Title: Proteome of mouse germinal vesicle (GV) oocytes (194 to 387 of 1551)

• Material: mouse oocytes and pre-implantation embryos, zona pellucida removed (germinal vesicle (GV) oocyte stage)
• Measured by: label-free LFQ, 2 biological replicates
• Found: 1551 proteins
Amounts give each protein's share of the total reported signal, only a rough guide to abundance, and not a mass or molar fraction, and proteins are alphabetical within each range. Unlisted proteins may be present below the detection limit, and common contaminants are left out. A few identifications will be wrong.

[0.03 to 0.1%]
Gene	Name
Afg3l2	Mitochondrial inner membrane m-AAA protease component AFG3L2
Ahsa1	Activator of 90 kDa heat shock protein ATPase homolog 1
Aifm1	Apoptosis-inducing factor 1, mitochondrial
Akr7a2	Aflatoxin B1 aldehyde reductase member 2
Ap1b1	AP-1 complex subunit beta-1
Arl8b	ADP-ribosylation factor-like protein 8B
Arpc4	Actin-related protein 2/3 complex subunit 4
Atp5po	ATP synthase peripheral stalk subunit OSCP, mitochondrial
Atp6v1a	V-type proton ATPase catalytic subunit A
Calm3/Calm2/Calm1/…	Calmodulin-3
Canx	Calnexin
Carhsp1	Calcium-regulated heat stable protein 1
Cct7	T-complex protein 1 subunit eta
Cdk1	Cyclin-dependent kinase 1
Copb1	Coatomer subunit beta
Copb2	Coatomer subunit beta'
Cops3	COP9 signalosome complex subunit 3
Cox4i1	Cytochrome c oxidase subunit 4 isoform 1, mitochondrial
Cul4b	Cullin-4B
Cycs	Cytochrome c, somatic
Daglb	Diacylglycerol lipase-beta
Dnm1l	Dynamin-1-like protein
Echs1	Enoyl-CoA hydratase, mitochondrial
Eef1d	Elongation factor 1-delta
Eif4enif1	Eukaryotic translation initiation factor 4E transporter
Eif5a	Eukaryotic translation initiation factor 5A-1
Elob	Elongin-B
Fahd2a	Oxaloacetate tautomerase Fahd2a, mitochondrial
Fam151a	Protein FAM151A
Gdf9	Growth/differentiation factor 9
Gnpda2	Glucosamine-6-phosphate deaminase 2
Gpi	Glucose-6-phosphate isomerase
Gps1	COP9 signalosome complex subunit 1
Gstp1/Gstp2	Glutathione S-transferase P 1
H4c1	Histone H4
Hist1h2af/H2ac12/H2ac15/…	Histone H2A type 1-F
Hsd17b10	3-hydroxyacyl-CoA dehydrogenase type-2
Hsd17b4	Peroxisomal multifunctional enzyme type 2
Idh3a	Isocitrate dehydrogenase [NAD] subunit alpha, mitochondrial
Impdh2	Inosine-5'-monophosphate dehydrogenase 2
Ipo5	Importin-5
Isyna1	Inositol-3-phosphate synthase 1
Kbtbd8	Kelch repeat and BTB domain-containing protein 8
Kpna2	Importin subunit alpha-1
Lonp1	Lon protease homolog, mitochondrial
Mdh1	Malate dehydrogenase, cytoplasmic
Mecr	Enoyl-[acyl-carrier-protein] reductase, mitochondrial
Myh11	Myosin-11
Myl6	Myosin light polypeptide 6
Myo1b	Unconventional myosin-Ib
Nasp	Nuclear autoantigenic sperm protein
Nlrp9a	NACHT, LRR and PYD domains-containing protein 9A
Nsfl1c	NSFL1 cofactor p47
Pcbp1	Poly(rC)-binding protein 1
Phb2	Prohibitin-2
Ppib	Peptidyl-prolyl cis-trans isomerase B
Ppp2r1a	Serine/threonine-protein phosphatase 2A 65 kDa regulatory subunit A alpha isoform
Psma6	Proteasome subunit alpha type-6
Psmd5	26S proteasome non-ATPase regulatory subunit 5
Psmd9	26S proteasome non-ATPase regulatory subunit 9
Rab5c	Ras-related protein Rab-5C
Rac1/Rac2/Rac3	Ras-related C3 botulinum toxin substrate 1
Rack1	Small ribosomal subunit protein RACK1
Rars1	Arginine--tRNA ligase, cytoplasmic
Rpl12	Large ribosomal subunit protein uL11
Rpn2	Dolichyl-diphosphooligosaccharide--protein glycosyltransferase subunit 2
Rps11	Small ribosomal subunit protein uS17
Rps13	Small ribosomal subunit protein uS15
Rps16	Small ribosomal subunit protein uS9
Rps19	Small ribosomal subunit protein eS19
Rps3	Small ribosomal subunit protein uS3
Rps4x	Small ribosomal subunit protein eS4
Rps8	Small ribosomal subunit protein eS8
Rpsa	Small ribosomal subunit protein uS2
Slc25a3	Solute carrier family 25 member 3
Thop1	Thimet oligopeptidase
Tmem14c	Transmembrane protein 14C
Tpi1	Triosephosphate isomerase
Ttc9c	Tetratricopeptide repeat protein 9C
Tuba3a	Tubulin alpha-3 chain
Tuba4a	Tubulin alpha-4A chain
Tubb5	Tubulin beta-5 chain
Tubb6	Tubulin beta-6 chain
Txndc5	Thioredoxin domain-containing protein 5
Txnrd1	Thioredoxin reductase 1, cytoplasmic
Uba6	Ubiquitin-like modifier-activating enzyme 6
Ube2m	NEDD8-conjugating enzyme Ubc12
Uchl3/Uchl4	Ubiquitin carboxyl-terminal hydrolase isozyme L3
Uqcrc2	Cytochrome b-c1 complex subunit 2, mitochondrial
Vamp7	Vesicle-associated membrane protein 7
Ywhab	14-3-3 protein beta/alpha
Zar1	Zygote arrest protein 1
Zp3	Zona pellucida sperm-binding protein 3

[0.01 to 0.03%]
Symbol	Description
Acp1	Low molecular weight phosphotyrosine protein phosphatase
Acsl1	Long-chain-fatty-acid--CoA ligase 1
Actr3	Actin-related protein 3
Ada	Adenosine deaminase
Adprh	ADP-ribosylhydrolase ARH1
Ak2	Adenylate kinase 2, mitochondrial
Akap12	A-kinase anchor protein 12
Arf5	ADP-ribosylation factor 5
Atg16l1	Autophagy-related protein 16-1
Atp2a2	Sarcoplasmic/endoplasmic reticulum calcium ATPase 2
Atp5pb	ATP synthase peripheral stalk subunit b, mitochondrial
Atp6v1b2	V-type proton ATPase subunit B, brain isoform
Bnip1	Vesicle transport protein SEC20
Cd9	CD9 antigen
Cdc42	Cell division control protein 42 homolog
Cisd1	CDGSH iron-sulfur domain-containing protein 1
Cops2	COP9 signalosome complex subunit 2
Cops5	COP9 signalosome complex subunit 5
Cops6	COP9 signalosome complex subunit 6
Cops8	COP9 signalosome complex subunit 8
Coro1c	Coronin-1C
Cpt2	Carnitine O-palmitoyltransferase 2, mitochondrial
Crym	Ketimine reductase mu-crystallin
Cs	Citrate synthase, mitochondrial
Cyb5r3	NADH-cytochrome b5 reductase 3
Ddost	Dolichyl-diphosphooligosaccharide--protein glycosyltransferase 48 kDa subunit
Ddt	D-dopachrome decarboxylase
Ddx3x/D1Pas1	ATP-dependent RNA helicase DDX3X
Ddx4	ATP-dependent RNA helicase DDX4
Dlat	Dihydrolipoyllysine-residue acetyltransferase component of pyruvate dehydrogenase complex, mitochondrial
Dnaja1	DnaJ homolog subfamily A member 1
Dnaja4	DnaJ homolog subfamily A member 4
Dnajc7	DnaJ homolog subfamily C member 7
Dppa3	Developmental pluripotency-associated protein 3
Edc4	Enhancer of mRNA-decapping protein 4
Eif2s1	Eukaryotic translation initiation factor 2 subunit 1
Eif2s3x/Eif2s3y	Eukaryotic translation initiation factor 2 subunit 3, X-linked
Eif4e1b	Eukaryotic translation initiation factor 4E type 1B
Elmod2	ELMO domain-containing protein 2
Eprs1	Bifunctional glutamate/proline--tRNA ligase
Fh	Fumarate hydratase, mitochondrial
Fmnl3	Formin-like protein 3
G3bp2	Ras GTPase-activating protein-binding protein 2
Ganab	Neutral alpha-glucosidase AB
Gatd3	Glutamine amidotransferase-like class 1 domain-containing protein 3, mitochondrial
Get3	ATPase GET3
Gstt2	Glutathione S-transferase theta-2
Hadha	Trifunctional enzyme subunit alpha, mitochondrial
Map4	Microtubule-associated protein 4
Mif	Macrophage migration inhibitory factor
Mthfd1	C-1-tetrahydrofolate synthase, cytoplasmic
Myo5b	Unconventional myosin-Vb
Naa50	N-alpha-acetyltransferase 50
Ndufa4	Cytochrome c oxidase subunit NDUFA4
Nutf2	Nuclear transport factor 2
Pabpc1	Polyadenylate-binding protein 1
Pafah1b1	Platelet-activating factor acetylhydrolase IB subunit beta
Pafah1b3	Platelet-activating factor acetylhydrolase IB subunit alpha1
Pcna	Proliferating cell nuclear antigen
Pdzk1	Na(+)/H(+) exchange regulatory cofactor NHE-RF3
Pfdn1	Prefoldin subunit 1
Pfdn2	Prefoldin subunit 2
Pitrm1	Presequence protease, mitochondrial
Polr2g	DNA-directed RNA polymerase II subunit RPB7
Ppp1ca	Serine/threonine-protein phosphatase PP1-alpha catalytic subunit
Prdx3	Thioredoxin-dependent peroxide reductase, mitochondrial
Prune1	Exopolyphosphatase PRUNE1
Psmb5	Proteasome subunit beta type-5
Psmb6	Proteasome subunit beta type-6
Pycr3	Pyrroline-5-carboxylate reductase 3
Qars1	Glutamine--tRNA ligase
Qdpr	Dihydropteridine reductase
Rab3gap1	Rab3 GTPase-activating protein catalytic subunit
Rab3gap2	Rab3 GTPase-activating protein non-catalytic subunit
Rab4a	Ras-related protein Rab-4A
Reep5	Receptor expression-enhancing protein 5
Rgn	Regucalcin
Rhoa/Rhoc	Transforming protein RhoA
Rhpn2	Rhophilin-2
Rpl11	Large ribosomal subunit protein uL5
Rpl30	Large ribosomal subunit protein eL30
Rplp0	Large ribosomal subunit protein uL10
Rpn1	Dolichyl-diphosphooligosaccharide--protein glycosyltransferase subunit 1
Rps10	Small ribosomal subunit protein eS10
Rps12	Small ribosomal subunit protein eS12
Rps15a	Small ribosomal subunit protein uS8
Rps18	Small ribosomal subunit protein uS13
Rps25	Small ribosomal subunit protein eS25
Rps7	Small ribosomal subunit protein eS7
Slc25a31	ADP/ATP translocase 4
Snx12	Sorting nexin-12
Tbca	Tubulin-specific chaperone A
Tmed10	Transmembrane emp24 domain-containing protein 10
Tmed9	Transmembrane emp24 domain-containing protein 9
Tpmt	Thiopurine S-methyltransferase
Ube2g1	Ubiquitin-conjugating enzyme E2 G1
Upf1	Regulator of nonsense transcripts 1
Upp1	Uridine phosphorylase 1
Uqcrc1	Cytochrome b-c1 complex subunit 1, mitochondrial
Usp15	Ubiquitin carboxyl-terminal hydrolase 15
Vdac2	Non-selective voltage-gated ion channel VDAC2